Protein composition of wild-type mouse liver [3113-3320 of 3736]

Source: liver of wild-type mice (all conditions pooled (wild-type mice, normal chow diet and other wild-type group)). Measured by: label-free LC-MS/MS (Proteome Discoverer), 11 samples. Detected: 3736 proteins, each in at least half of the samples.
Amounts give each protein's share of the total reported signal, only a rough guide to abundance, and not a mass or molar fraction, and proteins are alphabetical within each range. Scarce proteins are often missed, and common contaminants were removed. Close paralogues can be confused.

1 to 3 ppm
A0A2S0DFH5 (Anti-HIV fusion peptide monocolonal anitbody light chain vFP5.01); Abcb6; Abcd1; Abhd3; Abi1; Acot8; Adck1; Ado; Adpgk; Ahnak2; Ak1; Akt2; Apcs; Appl1; Arap1.
Arfgap1; Arhgap5; Aspa; Atg5; Atp2b4; B7U582 (Heat shock protein 70-2); Bcam; Bcl2l1; Bloc1s3; Bola3; Bpnt2; Brcc3; Bri3bp; C9; Casp7.
Cbr3; Ccdc43; Cd302; Cdc123; Ces2f; Cgnl1; Clptm1l; Cog4; Cox15; Cpb2; Cpsf7; Csrp1; Csrp2; Cul4b; Cybb.
Dmac2l; Dnajb2; Dusp28; Dynlrb1; Edc4; Eif2b3; Eml4; Eng; Enpp4; Epdr1; Ergic2; Etfbkmt; Eva1a; Exoc1; Exoc2.
Exoc5; Exosc5; F5; Fabp7; Fam114a1; Fars2; Fbxo3; Fdx2; Fgf1; Galc; Gm4788; Gpr182; H2-Aa; Hbs1l; Heatr1.
Herpud1; Hint3; Hk1; Hsd17b6; Hyal1; Ipo4; Iqsec1; Itm2b; Ivns1abp; Kank2; Lcmt1; Lgals8; Llgl2; Lnpep; Lsm7.
Luc7l; Luc7l3; Lztfl1; Marcks; Marcksl1; Mcu; Mettl27; Mfap1b; Mme; Mocs2; Mocs3; Mon2; Mprip; Mrpl20; Mrpl55.
Msto1; Mtm1; Mtr; Mtus1; Mycbp; Naalad2; Nek9; Neu1; Npl; Nup214; Nup98; Os9; Oxnad1; Oxr1; Parp1.
Pcna; Pdzd11; Pelo; Pfdn6; Phf5a; Phpt1; Pigt; Pik3r1; Pip4k2b; Pla2g12b; Pla2g6; Plin5; Plvap; Pml; Pnkp.
Pofut1; Ppp6c; Prpf4; Psmg2; Ptgis; Ptpn1; Ptpra; Ptprj; Q61782 (Type I epidermal keratin mRNA, 3'end); Q8C8G9 (5'-nucleotidase); Rab17; Rab22a; Rab8b; Rabep1; Rad21.
Ranbp10; Ranbp3; Rbm10; Rcc2; Reep3; Rela; Rheb; Rhod; Ripk1; Safb2; Sart1; Scyl1; Scyl2; Sdhaf1; Selenot.
Serpina3m; Serpinb9; Serpinf1; Slc33a1; Slc7a2; Smchd1; Smim20; Smyd5; Snrpd1; Sos1; Spg11; Spg7; Spryd7; Sptan1; Sqstm1.
Stim2; Strn3; Stub1; Susd2; Sympk; Synrg; Tcf25; Tep1; Them4; Thumpd1; Tlcd4; Tor1a; Trip12; Trp53rka; Tuba3a.
Txlng; Uba3; Ubfd1; Ubtf; Usp39; Vps18; Vps33a; Vps51; Vps53; Wbp11; Xrn1; Zbtb20; Zc3h18.